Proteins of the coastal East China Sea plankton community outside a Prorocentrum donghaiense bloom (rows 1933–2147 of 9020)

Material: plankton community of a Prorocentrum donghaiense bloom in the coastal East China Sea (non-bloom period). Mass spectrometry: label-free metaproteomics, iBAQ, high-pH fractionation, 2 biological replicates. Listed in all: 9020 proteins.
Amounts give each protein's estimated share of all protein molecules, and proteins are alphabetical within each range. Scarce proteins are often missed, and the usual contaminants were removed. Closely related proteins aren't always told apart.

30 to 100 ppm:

| gene or accession | protein name | matched species |
| --- | --- | --- |
| CL11270.Contig2_All | 1-281 14 856 Red algal type, partial | Guillardia theta |
| CL11306.Contig4_All | 1-781 298 2640 PREDICTED: nucleolin 1-like | Brassica rapa |
| CL12726.Contig3_All | 1-163 76 564 Uncharacterized protein isoform 2, partial | Theobroma cacao |
| CL1329.Contig6_All | 1-315 324 1268 chloroplast soluble peridinin-chlorophyll a-binding protein precursor | Symbiodinium sp. clade B isolate FLAp2-10AB |
| CL13402.Contig2_All | 1-101 111 413 ethanolamine-phosphate cytidylyltransferase, putative | Ricinus communis |
| CL14640.Contig11_All | 1-184 48 599 peptidyl-prolyl cis-trans isomerase, cyclophilin-type | Karlodinium veneficum |
| CL16509.Contig1_All | 1-210 104 733 hypothetical protein JCGZ_13730 | Jatropha curcas |
| CL16944.Contig2_All | 1-297 23 913 30S ribosomal protein S1 | Ectocarpus siliculosus |
| CL16944.Contig4_All | 1-356 859 1926 30S ribosomal protein S1 | Ectocarpus siliculosus |
| CL16967.Contig1_All | 1-147 27 467 hypothetical protein THAOC_26649 | Thalassiosira oceanica |
| CL17127.Contig1_All | 1-289 12 878 pyrroline-5-carboxylate reductase | Nannochloropsis gaditana |
| CL17524.Contig2_All | 1-272 105 920 Cytokinin riboside 5&apos | Nannochloropsis gaditana |
| CL17843.Contig2_All |  | Brassica napus |
| CL1821.Contig3_All | 1-393 708 1886 30S ribosomal protein S1 | Ectocarpus siliculosus |
| CL19412.Contig1_All | 1-266 48 845 chloroplast photosystem I, subunit III | Heterocapsa triquetra |
| CL19626.Contig2_All | 1-254 96 857 hypothetical protein AURANDRAFT_5527, partial | Aureococcus anophagefferens |
| CL214.Contig39_All | 1-677 1 2031 ribulose 1,5-bisphosphate carboxylase oxygenase form II | Prorocentrum minimum |
| CL21568.Contig5_All | 1-215 79 723 hypothetical protein AURANDRAFT_78109 | Aureococcus anophagefferens |
| CL22628.Contig5_All | 1-315 4 948 mitochondrial substrate carrier | Volvox carteri |
| CL2293.Contig2_All | 1-157 1 471 hypothetical protein SDRG_15574 | Saprolegnia diclina |
| CL22944.Contig1_All | 1-451 206 1558 cytochrome P450, family 51 | Cyanidioschyzon merolae |
| CL2361.Contig7_All | 1-406 371 1588 mitochondrial cytochrome b2-like protein 1, partial | Karlodinium veneficum |
| CL24426.Contig2_All | 1-75 72 296 mitochondrial ATP synthase F1 epsilon subunit-like protein 1 | Karlodinium veneficum |
| CL24765.Contig3_All | 1-128 2 385 predicted protein | Phaeodactylum tricornutum |
| CL26200.Contig3_All | 1-610 126 1955 myosin-17-like |  |
| CL27561.Contig1_All | 1-406 247 1464 unnamed protein product | Blastocystis hominis |
| CL27723.Contig2_All | 1-831 1440 3932 predicted protein | Thalassiosira pseudonana |
| CL2876.Contig1_All | 1-121 2 364 component of the U4/U6.U5 snRNP/mitosis protein DIM1 | Guillardia theta |
| CL28931.Contig4_All | 1-444 15 1346 hypothetical protein OsI_17386 | Oryza sativa |
| CL28997.Contig2_All | 1-885 116 2770 hypothetical protein AURANDRAFT_59414 | Aureococcus anophagefferens |
| CL30052.Contig60_All |  | Crypthecodinium cohnii |
| CL30052.Contig75_All |  | Crypthecodinium cohnii |
| CL30854.Contig3_All | 1-148 17 460 predicted protein | Thalassiosira pseudonana |
| CL318.Contig1_All | 1-218 417 1070 hypothetical protein GUITHDRAFT_153127 | Guillardia theta |
| CL3380.Contig8_All | 1-204 48 659 Ribosomal protein L15, component of cytosolic 80S ribosome and 60S large subunit | Ostreococcus lucimarinus |
| CL3422.Contig1_All |  |  |
| CL353.Contig1_All | 1-306 20 937 extrinsic protein in photosystem II | Chaetoceros gracilis |
| CL36722.Contig2_All | 1-329 157 1143 predicted protein | Phaeodactylum tricornutum |
| CL37196.Contig5_All | 1-210 73 702 hypothetical protein VOLCADRAFT_107252 | Volvox carteri |
| CL37267.Contig1_All |  |  |
| CL37296.Contig3_All | 1-685 236 2290 predicted protein | Micromonas sp. RCC299 |
| CL3882.Contig3_All | 1-981 90 3032 predicted protein | Micromonas sp. RCC299 |
| CL397.Contig7_All | 1-147 1 441 ribosomal protein S13 | Heterocapsa triquetra |
| CL40633.Contig3_All | 1-2085 48 6302 hypothetical protein GUITHDRAFT_68771 | Guillardia theta |
| CL42048.Contig3_All | 1-308 206 1129 hypothetical protein GUITHDRAFT_117281 | Guillardia theta |
| CL42637.Contig2_All | 1-100 108 407 histone-like protein | Noctiluca scintillans |
| CL42663.Contig1_All | 1-519 30 1586 cytosolic chaperonin protein, putative delta subunit | Guillardia theta |
| CL42692.Contig1_All | 1-515 52 1596 Cytochrome f | Euglena gracilis |
| CL43089.Contig1_All_1 |  |  |
| CL43683.Contig2_All | 1-245 127 861 hypothetical protein THAOC_35005 | Thalassiosira oceanica |
| CL43766.Contig1_All | 1-164 104 595 hypothetical protein THAOC_03563 | Thalassiosira oceanica |
| CL44760.Contig1_All | 1-599 57 1853 hypothetical protein GUITHDRAFT_160607 | Guillardia theta |
| CL45257.Contig2_All | 1-157 37 507 unknown | Alexandrium fundyense |
| CL45519.Contig2_All | 1-74 76 297 unknown | Noctiluca scintillans |
| CL45699.Contig2_All | 1-373 3 1121 hypothetical protein THAOC_14884 | Thalassiosira oceanica |
| CL47221.Contig2_All | 1-181 59 601 hypothetical protein THAOC_04086 | Thalassiosira oceanica |
| CL48286.Contig2_All | 1-460 77 1456 hypothetical protein AURANDRAFT_38992 | Aureococcus anophagefferens |
| CL48346.Contig2_All | 1-160 99 578 peptidyl-prolyl cis-trans isomerase 10 | Phytophthora infestans |
| CL48945.Contig1_All | 1-152 2 457 pathogenesis-related protein 1-like protein | Volvox carteri |
| CL5165.Contig1_All | 1-212 240 875 hypothetical protein EMIHUDRAFT_108051 | Emiliania huxleyi |
| CL52041.Contig3_All | 1-330 181 1170 hypothetical protein H310_04706 | Aphanomyces invadans |
| CL55550.Contig2_All | 1-153 60 518 predicted protein | Physcomitrella patens |
| CL57673.Contig4_All | 1-611 167 1999 predicted protein | Ostreococcus lucimarinus |
| CL57731.Contig1_All | 1-279 225 1061 hypothetical protein EMIHUDRAFT_434244 | Emiliania huxleyi |
| CL60096.Contig2_All | 1-105 98 412 hypothetical protein | Pfiesteria piscicida |
| CL61284.Contig1_All | 1-269 78 884 hypothetical protein H310_06745 | Aphanomyces invadans |
| CL6223.Contig7_All | 1-102 293 598 major basic nuclear protein | Prorocentrum minimum |
| CL62553.Contig2_All | 1-188 1 564 light-harvesting protein, partial | Symbiodinium sp. C3 |
| CL62776.Contig16_All | 1-210 30 659 hypothetical protein THAOC_32932 | Thalassiosira oceanica |
| CL65020.Contig12_All | 60S ribosomal protein L13a | Cyanophora paradoxa |
| CL65167.Contig9_All | 1-525 1127 2701 UDP glucose-starch glycosyl transferase, PPC-targeted | Guillardia theta |
| CL65259.Contig3_All | 1-186 759 1316 hypothetical protein EMIHUDRAFT_112797 | Emiliania huxleyi |
| CL66350.Contig1_All |  |  |
| CL66638.Contig2_All | 1-269 4 810 60S ribosomal protein L7a | Zea mays |
| CL67104.Contig26_All | 1-185 59 613 ribosomal protein L18 | Amphidinium carterae |
| CL68706.Contig6_All | 1-501 12 1514 predicted protein | Phaeodactylum tricornutum |
| CL68814.Contig10_All | 1-382 133 1278 mitochondrial ATP synthase F1 beta subunit-like protein 1 | Karlodinium veneficum |
| CL6992.Contig4_All | 1-262 75 860 rhodopsin | Pyrocystis lunula |
| CL727.Contig2_All | 1-450 107 1456 V-type proton ATPase subunit B | Aphanomyces astaci |
| CL7748.Contig4_All | 1-123 61 429 40S ribosomal protein S24 | Pfiesteria piscicida |
| CL7794.Contig3_All | 1-183 33 581 small subunit ribosomal protein S7e_1, cytoplasmic | Guillardia theta |
| CL8189.Contig2_All | 1-577 123 1853 hypothetical protein EMIHUDRAFT_422478 | Emiliania huxleyi |
| CL9015.Contig3_All | 1-167 18 518 ribulose bisphosphate carboxylase small chain 1, chloroplast | Micromonas sp. RCC299 |
| CL9656.Contig9_All | 1-165 433 927 unnamed protein product | Chondrus crispus |
| Unigene101230_All | 1-115 144 488 hypothetical protein M569_08245, partial | Genlisea aurea |
| Unigene102051_All | 1-597 79 1869 V-type ATPase, A subunit | Aphanomyces invadans |
| Unigene102361_All | 1-112 256 591 DNA-directed RNA polymerase I, II | Medicago truncatula |
| Unigene102435_All | 1-105 2 316 hypothetical protein AURANDRAFT_30278 | Aureococcus anophagefferens |
| Unigene102582_All | 1-106 106 423 hypothetical protein AURANDRAFT_30278 | Aureococcus anophagefferens |
| Unigene102671_All | 1-110 157 486 glutaredoxin-like protein | Pfiesteria piscicida |
| Unigene104765_All | 1-210 172 801 hypothetical protein GUITHDRAFT_161619 | Guillardia theta |
| Unigene106691_All | 1-442 79 1404 PREDICTED: enolase 2 | Brachypodium distachyon |
| Unigene106884_All | 1-174 92 613 hypothetical protein EMIHUDRAFT_361018 | Emiliania huxleyi |
| Unigene107328_All | 1-264 70 861 hypothetical protein THAOC_37364 | Thalassiosira oceanica |
| Unigene108992_All | 1-148 39 482 hypothetical protein PHYSODRAFT_353474 | Phytophthora sojae |
| Unigene112928_All | 1-147 7 447 methionine S-adenosyl transferase, partial | Thalassionema nitzschioides |
| Unigene115053_All | 1-171 1 513 hypothetical protein COCSUDRAFT_17258 | Coccomyxa subellipsoidea |
| Unigene116250_All | 1-124 1 372 chloroplast cytochrome f | Heterocapsa triquetra |
| Unigene117056_All | 1-480 120 1559 succinate dehydrogenase, putative | Bathycoccus prasinos |
| Unigene117322_All | 1-462 32 1417 predicted protein | Hordeum vulgare |
| Unigene117480_All | 1-411 230 1462 elongation factor Tu | Pyropia yezoensis |
| Unigene117750_All | 1-190 79 648 hypothetical protein GUITHDRAFT_162722, partial | Guillardia theta |
| Unigene118851_All | 1-617 264 2114 predicted protein | Micromonas sp. RCC299 |
| Unigene118918_All | 1-341 31 1053 chloroplast oxygen-evolving enhancer | Symbiodinium kawagutii |
| Unigene11975_All |  |  |
| Unigene120922_All | 1-192 48 623 GTP-binding protein SAR1 | Phytophthora infestans |
| Unigene120928_All | 1-302 164 1069 hypothetical protein Tb10.6k15.3460 | Alexandrium fundyense |
| Unigene120951_All | 1-365 2 1096 hypothetical protein AURANDRAFT_18929 | Aureococcus anophagefferens |
| Unigene121373_All | 1-124 20 391 40S ribosomal protein S17 | Oxyrrhis marina |
| Unigene122813_All | 1-176 188 715 thylakoidal processing peptidase | Thalassiosira pseudonana |
| Unigene122856_All | 1-185 200 754 hypothetical protein AURANDRAFT_52893, partial | Aureococcus anophagefferens |
| Unigene123095_All | 1-171 102 614 hypothetical protein H310_11958 | Aphanomyces invadans |
| Unigene123629_All | 1-181 178 720 PREDICTED: guanylate kinase 1-like | Musa acuminata |
| Unigene124227_All | 1-240 556 1275 hypothetical protein AURANDRAFT_72706 | Aureococcus anophagefferens |
| Unigene124274_All | 1-164 123 614 hypothetical protein EMIHUDRAFT_449441 | Emiliania huxleyi |
| Unigene124687_All_1 |  |  |
| Unigene12475_All | 1-407 50 1270 hypothetical protein CHLNCDRAFT_55969 | Chlorella variabilis |
| Unigene127321_All | 1-135 31 435 hypothetical protein GUITHDRAFT_152759 | Guillardia theta |
| Unigene127725_All | 1-320 49 1008 hypothetical protein THAOC_28299 | Thalassiosira oceanica |
| Unigene134754_All | 1-445 32 1366 hypothetical protein PHYSODRAFT_522869 | Phytophthora sojae |
| Unigene137437_All | 1-669 1 2007 ribulose-bisphosphate carboxylase | Euglena gracilis |
| Unigene1391_All | 1-571 32 1744 hypothetical protein SELMODRAFT_448354 | Selaginella moellendorffii |
| Unigene139804_All |  |  |
| Unigene143751_All | 1-245 132 866 ribosomal protein L1 | Coccomyxa subellipsoidea |
| Unigene144451_All | 1-104 85 396 60S ribosomal protein L36 | Wolffia australiana |
| Unigene145378_All | 1-143 217 645 glutaredoxin-related protein | Oxyrrhis marina |
| Unigene145644_All |  |  |
| Unigene149334_All | 1-207 39 659 conserved hypothetical protein | Noctiluca scintillans |
| Unigene150797_All | 1-290 48 917 PREDICTED: ATP synthase subunit gamma, mitochondrial | Nicotiana sylvestris |
| Unigene153005_All | 1-294 18 899 3-hydroxyisobutyrate dehydrogenase | Galdieria sulphuraria |
| Unigene156606_All | 1-265 64 858 manganese superoxide dismutase | Symbiodinium sp. C15 |
| Unigene1568_All | 1-318 149 1102 cysteine proteinase | Oxyrrhis marina |
| Unigene157621_All | 1-427 34 1314 chorismate synthase | Phytophthora parasitica |
| Unigene159352_All | 1-331 57 1049 chloroplast ascorbate peroxidase | Heterocapsa triquetra |
| Unigene15958_All | 1-306 12 929 3-hydroxyisobutyrate dehydrogenase | Phytophthora parasitica |
| Unigene159939_All | 1-554 114 1775 hypothetical protein SPRG_03555, partial | Saprolegnia parasitica |
| Unigene160612_All | 1-125 29 403 hypothetical protein THAOC_27962 | Thalassiosira oceanica |
| Unigene161077_All | 1-112 52 387 60S ribosomal protein L34 | Auxenochlorella protothecoides |
| Unigene161164_All |  |  |
| Unigene162545_All | 1-302 88 993 succinyl-CoA synthetase alpha subunit | Blastocystis sp. NandII |
| Unigene163177_All | 1-168 210 713 unknown | Karlodinium veneficum |
| Unigene17102_All | 1-139 84 500 hypothetical protein THAOC_32299 | Thalassiosira oceanica |
| Unigene171163_All | 1-80 52 291 30s ribosomal protein s15 | Nannochloropsis gaditana |
| Unigene172325_All |  |  |
| Unigene172330_All | 1-137 50 460 ribosomal protein S13 | Heterocapsa triquetra |
| Unigene174793_All | Elongation factor 1-beta | Oryza sativa |
| Unigene175888_All | 1-319 3 959 oxygen evolving enhancer 1 precursor | Heterocapsa triquetra |
| Unigene179047_All | 1-479 60 1496 hypothetical protein NGA_2103000, partial | Nannochloropsis gaditana |
| Unigene17933_All | 1-257 82 852 predicted protein | Ostreococcus lucimarinus |
| Unigene180098_All |  |  |
| Unigene181864_All | 1-312 4 939 predicted protein | Thalassiosira pseudonana |
| Unigene184510_All | 1-107 8 328 hypothetical protein THAOC_04852 | Thalassiosira oceanica |
| Unigene188896_All | 1-96 106 393 histone-like protein | Noctiluca scintillans |
| Unigene195516_All |  | Noctiluca scintillans |
| Unigene202374_All | 1-189 2 568 hypothetical protein EMIHUDRAFT_351730 | Emiliania huxleyi |
| Unigene20684_All | 1-259 88 864 flagellar associated protein | Chlamydomonas reinhardtii |
| Unigene20982_All | 1-136 94 501 60S ribosomal L23-like protein | Medicago truncatula |
| Unigene221383_All |  |  |
| Unigene23439_All | 1-208 93 716 plastid Reiske Fe-s protein | Guillardia theta |
| Unigene23783_All | 1-277 131 961 PREDICTED: CUGBP Elav-like family member 5-like | Solanum tuberosum |
| Unigene23847_All | 1-346 134 1171 hypothetical protein AURANDRAFT_27356 | Aureococcus anophagefferens |
| Unigene2428_All | 1-583 9 1757 unnamed protein product | Blastocystis hominis |
| Unigene26030_All | 1-199 309 905 unknown | Prorocentrum minimum |
| Unigene261080_All |  |  |
| Unigene26230_All | 1-300 207 1106 mitochondrial import inner membrane translocase subunit TIM50 | Phytophthora parasitica |
| Unigene26867_All | 1-250 14 763 predicted protein | Micromonas sp. RCC299 |
| Unigene26889_All | 1-376 220 1347 hypothetical protein PHYSODRAFT_472086 | Phytophthora sojae |
| Unigene280303_All |  |  |
| Unigene281023_All | 1-195 37 621 light harvesting protein | Emiliania huxleyi |
| Unigene3038_All | 1-462 100 1485 mitochondrial ubiquinol cytochrome c oxidoreductase core beta subunit-like protein 5 | Karlodinium veneficum |
| Unigene32502_All_1 |  |  |
| Unigene357372_All |  |  |
| Unigene360_All | 1-315 590 1534 chloroplast soluble peridinin-chlorophyll a-binding protein precursor | Symbiodinium sp. clade B isolate Pk702 |
| Unigene363758_All | 1-88 2 265 heat shock protein 90 1 | Alexandrium fundyense |
| Unigene368235_All | 1-193 112 690 predicted protein | Physcomitrella patens |
| Unigene3736_All | 1-106 117 434 hypothetical protein EMIHUDRAFT_444822 | Emiliania huxleyi |
| Unigene393671_All |  |  |
| Unigene39660_All | 1-616 140 1987 kinesin family-like protein | Ectocarpus siliculosus |
| Unigene39825_All | 1-170 81 590 cyclophilin | Alexandrium fundyense |
| Unigene410920_All |  |  |
| Unigene416100_All | 1-88 2 265 chloroplast Hsp70-2 | Physcomitrella patens |
| Unigene44527_All | 1-170 14 523 conserved hypothetical protein | Albugo laibachii |
| Unigene45794_All | 1-300 85 984 serine-type peptidase (DEGP1) | Galdieria sulphuraria |
| Unigene45799_All | 1-360 53 1132 Short-chain dehydrogenase/reductase | Ectocarpus siliculosus |
| Unigene46839_All | 1-101 81 383 PREDICTED: 40S ribosomal protein S25-2-like | Brachypodium distachyon |
| Unigene510848_All |  |  |
| Unigene51917_All | 1-152 28 483 predicted protein | Physcomitrella patens |
| Unigene519472_All | 1-76 2 229 hypothetical protein PHYSODRAFT_312079 | Phytophthora sojae |
| Unigene520140_All | 1-82 6 251 chloroplast light harvesting complex protein | Heterocapsa triquetra |
| Unigene549955_All | 1-121 14 376 hypothetical protein EMIHUDRAFT_446643 | Emiliania huxleyi |
| Unigene55660_All | 1-77 13 243 predicted protein | Phaeodactylum tricornutum |
| Unigene58193_All | 1-87 2 262 hypothetical protein | Pfiesteria piscicida |
| Unigene59498_All | 1-171 1 513 hypothetical protein VOLCADRAFT_89705 | Volvox carteri |
| Unigene636085_All | 1-77 3 233 predicted protein | Phaeodactylum tricornutum |
| Unigene642810_All | 1-126 1 378 predicted protein | Bathycoccus prasinos |
| Unigene64562_All |  |  |
| Unigene64602_All | 1-244 46 777 predicted protein | Thalassiosira pseudonana |
| Unigene64833_All | 1-94 37 318 hypothetical protein | Pfiesteria piscicida |
| Unigene65376_All | 1-324 167 1138 conserved unknown protein | Ectocarpus siliculosus |
| Unigene68992_All | 1-139 133 549 unnamed protein product | Albugo candida |
| Unigene710006_All | 1-197 2 592 RL5, ribosomal protein 5, 60S large ribosomal subunit | Thalassiosira pseudonana |
| Unigene78823_All | 1-325 66 1040 cAMPdependent protein kinase catalytic subunit putat | Albugo laibachii |
| Unigene79016_All | 1-657 56 2026 ER luminal binding protein precursor | Phaeodactylum tricornutum |
| Unigene79338_All | 1-689 3 2069 hypothetical protein THAOC_16090, partial | Thalassiosira oceanica |
| Unigene85014_All | 1-229 207 893 hypothetical protein EMIHUDRAFT_222947 | Emiliania huxleyi |
| Unigene87575_All | 1-118 156 509 conserved hypothetical protein | Albugo laibachii |
| Unigene8806_All | 1-159 134 610 predicted protein | Physcomitrella patens |
| Unigene88484_All | 1-207 35 655 oxygen-evolving enhancer protein 3, chloroplast precursor | Micromonas sp. RCC299 |
| Unigene88614_All | 1-474 120 1541 ATP synthase subunit beta, mitochondrial | Phytophthora parasitica |
| Unigene89002_All | 1-145 1 435 hypothetical protein GUITHDRAFT_100896 | Guillardia theta |
| Unigene89807_All | 1-369 53 1159 chloroplast phosphoribulokinase | Prymnesium parvum |
| Unigene94394_All | 1-282 36 881 class II fructose-bisphosphate aldolase | Thalassiosira oceanica |
| Unigene94897_All | 1-183 44 592 RL18a, ribosomal protein 18a 60S large ribosomal subunit | Thalassiosira pseudonana |
| Unigene9652_All | 1-242 46 771 hypothetical protein PPTG_08135 | Phytophthora parasitica |
| Unigene97937_All | 1-120 93 452 flagellar associated protein | Chlamydomonas reinhardtii |